Glycine max GLYMA_06G150100 – Actin

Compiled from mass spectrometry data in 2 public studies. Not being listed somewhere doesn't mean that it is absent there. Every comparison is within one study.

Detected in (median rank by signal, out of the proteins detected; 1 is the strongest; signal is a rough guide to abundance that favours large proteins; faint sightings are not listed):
* leaf (Glycine max with Tetranychus urticae)	no. 200 of 840 (1 study)
* soy milk	no. 100 of 160 (1 study)

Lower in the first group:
* Tetranychus urticae infestation (21 days) vs not infested, in leaves of soybean plants (Glycine max): quantified only in control 21 days (n=3)